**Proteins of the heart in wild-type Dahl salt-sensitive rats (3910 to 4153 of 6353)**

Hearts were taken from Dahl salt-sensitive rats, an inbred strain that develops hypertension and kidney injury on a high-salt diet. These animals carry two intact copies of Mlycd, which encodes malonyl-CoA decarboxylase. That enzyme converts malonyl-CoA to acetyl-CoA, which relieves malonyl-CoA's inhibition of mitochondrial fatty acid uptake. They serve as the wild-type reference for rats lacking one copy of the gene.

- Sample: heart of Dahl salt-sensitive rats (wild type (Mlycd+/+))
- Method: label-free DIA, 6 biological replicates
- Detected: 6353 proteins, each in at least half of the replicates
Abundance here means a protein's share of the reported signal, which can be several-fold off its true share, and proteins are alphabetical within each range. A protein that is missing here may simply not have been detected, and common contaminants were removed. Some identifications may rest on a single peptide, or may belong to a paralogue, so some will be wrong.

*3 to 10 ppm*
- A0A0G2K6C7 – Tripartite motif-containing 5
- A0A0G2K764 – thioredoxin-disulfide reductase
- A0A8I5Y9A0 – Testis expressed 264
- A0A8I5ZWC8 – RNA binding motif protein 25-like 1
- A0A8I5ZYB1 – Uncharacterized LOC103691165
- A0A8I6AUP1 – Ubiquitin-like protein 5
- A0A8I6GIF3 – Mitochondrial cytochrome c oxidase subunit VIc/VIIs domain-containing protein
- AABR07034730.2 – Ig-like domain-containing protein [A0A8I6A3F2]
- Abcc4 – ATP-binding cassette subfamily C member 4 [F1M3J4]
- Adar – Double-stranded RNA-specific adenosine deaminase [P55266]
- Adissp – Adipose-secreted signaling protein [Q4KM45]
- Agpat4 – 1-acyl-sn-glycerol-3-phosphate acyltransferase delta [Q924S1]
- Aif1 – Allograft inflammatory factor 1 [P55009]
- Akap8l – A kinase (PRKA) anchor protein 8-like [Q5U306]
- Aldoc – Fructose-bisphosphate aldolase C [P09117]
- Amfr – Autocrine motility factor receptor [A0A0G2K437]
- Ano6 – Anoctamin [A0A8I6AA94]
- Antkmt – Adenine nucleotide translocase lysine methyltransferase [D4A1T7]
- Apip – Methylthioribulose-1-phosphate dehydratase [D3ZUI1]
- Arhgap20 – Rho GTPase-activating protein 20 [Q6REY9]
- Arhgef37 – Rho guanine nucleotide exchange factor 37 [A1IGU3]
- Arl15 – ADP-ribosylation factor like GTPase 15 [F1M6C4]
- Arl6 – ADP-ribosylation factor-like protein 6 [B1WC73]
- Armc6 – Armadillo repeat containing 6 [B2RYL4]
- Armcx3 – Armadillo repeat-containing X-linked protein 3 [Q5XID7]
- Atg16l1 – Autophagy related 16-like 1 [D3ZFK6]
- Atl2 – Atlastin GTPase 2 [F1LQ09]
- Atp23 – Mitochondrial inner membrane protease ATP23 [M0R4I7]
- Atp2b4 – Plasma membrane calcium-transporting ATPase 4 [Q64542]
- Atp6v0c – V-type proton ATPase 16 kDa proteolipid subunit c [P63081]
- Atp9b – Probable phospholipid-transporting ATPase IIB [D4ABB8]
- Azgp1 – Zinc-alpha-2-glycoprotein [Q63678]
- B1H264 – TBC1 domain family, member 17
- B1WC70 – Protein phosphatase 1, regulatory (Inhibitor) subunit 8
- B3glct – Beta 3-glucosyltransferase [A0A0G2JUT7]
- B5DF74 – Oxysterol-binding protein
- B5DFI3 – AP complex subunit sigma
- Basp1 – Brain acid soluble protein 1 [Q05175]
- Baz1b – Bromodomain adjacent to zinc finger domain protein 1B [A0A8I6ALC2]
- Bloc1s3 – Biogenesis of lysosome-related organelles complex 1 subunit 3 [D4A3V6]
- C1s – Complement C1s subcomponent [Q6P6T1]
- Ca3 – Carbonic anhydrase 3 [P14141]
- Catsperb – Cation channel sperm associated auxiliary subunit beta [A0A8I6AWH2]
- Ccdc88c – Coiled-coil domain containing 88C [A0A8I5ZTX2]
- Ccdc91 – Coiled-coil domain-containing protein 91 [Q6AY97]
- Cd2bp2 – CD2 antigen (Cytoplasmic tail) binding protein 2 (Predicted), isoform CRA_a [B4F786]
- Cdc34 – Cell division cycle 34, ubiqiutin conjugating enzyme [D4A453]
- Cdc42ep4 – CDC42 effector protein (Rho GTPase binding) 4 (Predicted), isoform CRA_a [B1WC33]
- Cdc42se2 – CDC42 small effector protein 2 [A1L1K4]
- Cdhr17 – Cadherin EGF LAG seven-pass G-type receptor 2-like [A0A8I6AAD1]
- Celf1 – CUGBP Elav-like family member 1 [Q4QQT3]
- Cenpv – Centromere protein V [D4A9A3]
- Cfap47 – Similar to chromosome X open reading frame 22 [A0A8I6AEH9]
- Cfhr2 – Complement factor H-related 2 [A0A8I6ATZ0]
- Chmp6 – Charged multivesicular body protein 6 [D3ZDR2]
- Cnpy3 – Canopy FGF signaling regulator 3 [G3V828]
- Cog1 – Conserved oligomeric Golgi complex subunit 1 [A0A8I6AFV4]
- Cog2 – Conserved oligomeric Golgi complex subunit 2 [D3ZT01]
- Commd3 – COMM domain-containing protein 3 [Q6P9U3]
- Cox10 – Protoheme IX farnesyltransferase, mitochondrial [F1LVF4]
- Cpeb3 – Cytoplasmic polyadenylation element binding protein 3 [D4AD99]
- Creld2 – Protein disulfide isomerase Creld2 [Q4G063]
- Ctbp2 – C-terminal-binding protein 2 [Q9EQH5]
- Ctdp1 – protein-serine/threonine phosphatase [A0A0G2K0J7]
- Ctsl – Procathepsin L [P07154]
- Cux1 – Homeobox protein cut-like 1 [P53565]
- Cybb – Cytochrome b-245, beta polypeptide [Q9ERL1]
- Cybc1 – Cytochrome b-245 chaperone 1 [Q6AYA6]
- D3ZF21 – GPRIN family member 3
- Dcun1d2 – Defective in cullin neddylation 1 domain containing 2 [D4AD48]
- Ddc – Aromatic-L-amino-acid decarboxylase [P14173]
- Ddo – D-aspartate oxidase [D3ZDM7]
- Dock7 – Dedicator of cytokinesis 7 [A0A0G2K3H2]
- Dpf2 – Double PHD fingers 2 [G3V8U3]
- Emilin2 – Elastin microfibril interfacer 2 [F1LXD8]
- Evi5 – Ecotropic viral integration site 5 [A0A8I5ZM01]
- Evi5l – Ecotropic viral integration site 5-like [A0A0G2K1A4]
- Exoc2 – Exocyst complex component 2 [O54921]
- Exoc3 – Exocyst complex component 3 [Q62825]
- Fam120c – Family with sequence similarity 120C [A0A8I6A052]
- Farp1 – FERM, ARHGEF and pleckstrin domain-containing protein 1 [F1LYQ8]
- Fbln2 – Fibulin 2 [G3V6X1]
- Fbxo7 – F-box only protein 7 [Q68FS3]
- Fkbp10 – peptidylprolyl isomerase [Q5U2V1]
- Fnbp1l – Formin-binding protein 1-like [Q2HWF0]
- Focad – Focadhesin [F1LU27]
- Frmd4a – FERM domain containing 4A [A0A0G2K2R0]
- Gab1 – GRB2-associated binding protein 1 [D3ZAL7]
- Gigyf2 – GRB10 interacting GYF protein 2 [A0A8I5ZS67]
- Gimap8 – GTPase IMAP family member 8 [Q4KLG2]
- Golga7 – Golgin subfamily A member 7 [Q6AYQ1]
- Golm1 – Golgi membrane protein 1 [A0A8I5ZPY1]
- Gpalpp1 – GPALPP motifs-containing protein 1 [Q4V893]
- Grwd1 – Glutamate-rich WD repeat-containing protein 1 [Q5XI13]
- Gucy1b1 – Guanylate cyclase soluble subunit beta-1 [P20595]
- Guf1 – Translation factor GUF1, mitochondrial [D3ZHF8]
- Hopx – Homeodomain-only protein [Q78ZR5]
- Hspd1l1 – 60 kDa heat shock protein, mitochondrial [A0A8I6ACT0]
- I6LBX3 – Protocadherin gamma a5
- Idua – Alpha-L-iduronidase [D3ZE16]
- Insr – Insulin receptor [P15127]
- Iqcb1 – IQ motif containing B1 [A0A8I5ZLP5]
- Irf2bp1 – Interferon regulatory factor 2 binding protein 1 [D4AAZ8]
- Iws1 – Protein IWS1 homolog [Q3SWT4]
- Kcnq1 – Potassium voltage-gated channel subfamily KQT member 1 [Q9Z0N7]
- Kif21a – Kinesin family member 21A [D3ZCG2]
- Lig3 – DNA ligase [A0A0G2JV76]
- Lmf1 – Lipase maturation factor [A0A8I6ABF2]
- Lmod1 – Leiomodin-1 [A0A0G2K0D3]
- Lsp1 – Lymphocyte-specific protein 1 [A0A8I5ZYW3]
- Luc7l1 – LUC7-like [G3V9R0]
- Luzp1 – Leucine zipper protein 1 [Q9ESV1]
- Map3k5 – mitogen-activated protein kinase kinase kinase [A0A8I6AEL0]
- Mapkapk3 – MAP kinase-activated protein kinase 3 [Q66H84]
- Me2 – Malic enzyme [D3ZJH9]
- Mef2d – Myocyte-specific enhancer factor 2D [O89038]
- Mettl17 – Methyltransferase like 17 [D3Z930]
- Mief1 – Mitochondrial dynamics protein MID51 [Q5XIS8]
- Mitf – Microphthalmia-associated transcription factor [O88368]
- Mkrn2 – RING-type E3 ubiquitin transferase [Q5XI23]
- Mmp2 – 72 kDa type IV collagenase [P33436]
- Mpv17 – Mitochondrial inner membrane protein Mpv17 [Q5BK62]
- Mroh1 – Maestro heat-like repeat family member 1 [A0A0G2JV05]
- Mtfmt – Methionyl-tRNA formyltransferase, mitochondrial [Q5I0C5]
- Muc13 – Mucin-13 [P97881]
- Myl6bl1 – Myosin light chain 6B [D3ZHA7]
- Myo1e – Unconventional myosin-Ie [Q63356]
- Myof – Myoferlin [A0A8I5ZNP5]
- Naa20 – N(alpha)-acetyltransferase 20, NatB catalytic subunit [A0A8I6AUK2]
- Ncbp2 – Nuclear cap-binding protein subunit 2 [B1WC40]
- Nck2 – Cytoplasmic protein [D4A3M8]
- Ndrg3 – Protein NDRG3 [Q6AYR2]
- Necap1 – Adaptin ear-binding coat-associated protein 1 [P69682]
- Nfic – Nuclear factor 1 [O70188]
- Nme6 – Nucleoside diphosphate kinase 6 [O88426]
- Nop16 – Nucleolar protein 16 [Q1RP77]
- Nt5dc3 – 5'-nucleotidase domain containing 3 [D3ZAI6]
- Nup153 – Nuclear pore complex protein Nup153 [P49791]
- Nup155 – Nuclear pore complex protein Nup155 [P37199]
- Nup54 – Nuclear pore complex protein Nup54 [P70582]
- Ogfr – Opioid growth factor receptor [Q9QXY4]
- Olfml3 – Olfactomedin-like protein 3 [B0BNI5]
- Osbpl9 – Oxysterol-binding protein [F1LRE5]
- Osgepl1 – tRNA N6-adenosine threonylcarbamoyltransferase, mitochondrial [Q4V7F3]
- Pard3b – Par-3 family cell polarity regulator beta [A0A8I5ZQH3]
- Patl1 – Protein PAT1 homolog 1 [B5DF93]
- Pcdh19 – Protocadherin 19 [A0A0G2K8I5]
- Pcmtd2 – Protein-L-isoaspartate (D-aspartate) O-methyltransferase domain containing 2 [D3ZY20]
- Pcnx1 – Pecanex-like protein 1 [E9PSU6]
- Pcyox1l – Pcyox1l protein [B5DEI0]
- Pgpep1 – Pyroglutamyl-peptidase 1 [Q76IC5]
- Pi16 – Peptidase inhibitor 16 [A0A1W2Q642]
- Pip4p1 – Type 1 phosphatidylinositol 4,5-bisphosphate 4-phosphatase [Q5PPM8]
- Pitpnc1 – Phosphatidylinositol transfer protein, cytoplasmic 1 [A0A8I6A182]
- Pklr – Pyruvate kinase PKLR [P12928]
- Pla2g6 – 85/88 kDa calcium-independent phospholipase A2 [P97570]
- Plaat3 – Phospholipase A and acyltransferase 3 [P53817]
- Plrg1 – Pleiotropic regulator 1 [Q9WUC8]
- Pmfbp1 – Polyamine-modulated factor 1-binding protein 1 [Q9Z221]
- Poldip3 – DNA polymerase delta interacting protein 3 [A0A0G2JXM5]
- Polr2c – Polymerase (RNA) II (DNA directed) polypeptide C, 33kDa [Q5EB90]
- Polr3f – DNA-directed RNA polymerase III subunit RPC6 [D3ZQ56]
- Pom121 – Nuclear envelope pore membrane protein POM 121 [P52591]
- Ppl – Periplakin [D4A5T8]
- Ppp6r2 – Protein phosphatase 6, regulatory subunit 2 [A0A0G2JV49]
- Prkce – Protein kinase C epsilon type [P09216]
- Prpf3 – U4/U6 small nuclear ribonucleoprotein Prp3 [A0A0G2JTI7]
- Prps2 – Ribose-phosphate pyrophosphokinase 2 [P09330]
- Psme4 – Proteasome activator subunit 4 [A0A0G2K9R9]
- Ptpra – Receptor-type tyrosine-protein phosphatase alpha [Q03348]
- Pxk – PX domain-containing protein kinase-like protein [Q4FZZ1]
- Q5BK80 – Tetraspanin
- Q5RJK9 – DNA-directed RNA polymerases I and III subunit RPAC1
- Ralgapb – Ral GTPase-activating protein subunit beta [P86410]
- Rcc1l – RCC1 like [D4AE90]
- Recql – ATP-dependent DNA helicase Q1 [Q6AYJ1]
- Rell1 – RELT-like 1 [B0BNL7]
- Rftn1 – Raftlin lipid raft linker 1 [G3V7I2]
- RGD1309362 – Similar to interferon-inducible GTPase [F7F0H6]
- Rhbdd1 – Rhomboid-related protein 4 [Q4V8F3]
- Rhoq – Rho-related GTP-binding protein RhoQ [Q9JJL4]
- Rnf146 – E3 ubiquitin-protein ligase RNF146 [Q5XIK5]
- Rnf31 – RBR-type E3 ubiquitin transferase [E9PU29]
- Rpe – Ribulose-phosphate 3-epimerase [A0A8I6GEB4]
- Rplp1 – Large ribosomal subunit protein P1 [P19944]
- Rps6kb1 – Ribosomal protein S6 kinase beta-1 [P67999]
- RT1-Db1 – Rano class II histocompatibility antigen, D-1 beta chain [P18211]
- Rtn1 – Reticulon-1 [Q64548]
- Rufy3 – Protein RUFY3 [Q5FVJ0]
- Rwdd1 – RWD domain-containing protein 1 [Q99ND9]
- Scaf11 – SR-related CTD-associated factor 11 [D4ABH1]
- Sdf2 – Stromal cell derived factor 2 [D4A4H5]
- Sec23b – Protein transport protein SEC23 [D3ZCT7]
- Selenoi – Selenoprotein I [B4F7D7]
- Selenos – Selenoprotein S [Q8VHV8]
- Sesn1 – Sestrin 1 [A0A8I6AEX8]
- Sh3pxd2b – SH3 and PX domains 2B [M0RCP2]
- Shroom4 – Shroom family member 4 [F1LVL5]
- Siae – Sialate O-acetylesterase [P82450]
- Slc39a7 – Zinc transporter SLC39A7 [Q6MGB4]
- Smad3 – Mothers against decapentaplegic homolog 3 [P84025]
- Smug1 – Single-strand selective monofunctional uracil-DNA glycosylase [Q811Q1]
- Snrnp40 – Small nuclear ribonucleoprotein U5 subunit 40 [D4A944]
- Snu13 – NHP2-like protein 1 [P55770]
- Sorbs1 – Sorbin and SH3 domain-containing protein 1 [P84109]
- Sp100 – SP100 nuclear antigen [A0A8I6GKN6]
- Sp110 – Sp110 nuclear body protein [Q3KRF1]
- Spg21 – Maspardin [Q5XIC4]
- Srp9 – Signal recognition particle 9 kDa protein [D4A511]
- Ssh2 – protein-serine/threonine phosphatase [F1M4Q5]
- Stard7 – StAR-related lipid transfer domain containing 7 [A0A8I6ATX5]
- Stk39 – STE20/SPS1-related proline-alanine-rich protein kinase [O88506]
- Supt6h – Transcription elongation factor spt6 [A0A0G2K0J0]
- Tbc1d22a – TBC1 domain family, member 22a [A0A8I5ZPV1]
- Tbl2 – RCG21429, isoform CRA_b [M0RCS2]
- Tmem120a – Transmembrane protein 120A [Q5HZE2]
- Tmem247 – Transmembrane protein 247 [M0R929]
- Trappc12 – Trafficking protein particle complex subunit 12 [D3ZE49]
- Trim3 – Tripartite motif-containing protein 3 [O70277]
- Trim7 – RING-type E3 ubiquitin transferase [D3ZNJ9]
- Trip12 – E3 ubiquitin-protein ligase TRIP12 [F1LP64]
- Trip6 – LOC686323 protein [B1WC42]
- Ttl – Tubulin--tyrosine ligase [Q9QXJ0]
- Ttll12 – Tubulin tyrosine ligase like 12 [D4A1Q9]
- Txlna – Taxilin alpha [B2GV14]
- Txndc9 – Thioredoxin domain-containing protein 9 [Q8K581]
- Ubtd1 – Ubiquitin domain-containing protein 1 [Q68FV8]
- Uchl1 – Ubiquitin carboxyl-terminal hydrolase isozyme L1 [Q00981]
- Ucp3 – Putative mitochondrial transporter UCP3 [P56499]
- Urgcp – RCG35712, isoform CRA_e [A0A096MJ37]
- Usp4 – Ubiquitin carboxyl-terminal hydrolase 4 [B2GUZ1]
- Vamp1 – Vesicle-associated membrane protein 1 [Q63666]
- Vamp7 – Vesicle-associated membrane protein 7 [Q9JHW5]
- Vars2 – Valine--tRNA ligase, mitochondrial [Q6MG21]
- Vcpip1 – Deubiquitinating protein VCPIP1 [Q8CF97]
- Vps33b – Vacuolar protein sorting-associated protein 33B [Q63616]
- Vps35l – VPS35 endosomal protein-sorting factor-like [Q5XI83]
- Vps51 – Vacuolar protein sorting-associated protein 51 homolog [F1M4I4]
- Wdr45b – WD repeat domain 45B [Q2MCP5]
- Wdr59 – WD repeat domain 59 [A0A8I6G9F8]
- Zc3h4 – Zinc finger CCCH-type containing 4 [D3ZVW3]
- Zfp69 – Zinc finger protein 69 [D4AAX1]
- Zng1 – Zinc-regulated GTPase metalloprotein activator 1 [Q99MB4]
- Zw10 – Centromere/kinetochore protein zw10 homolog [Q4V8C2]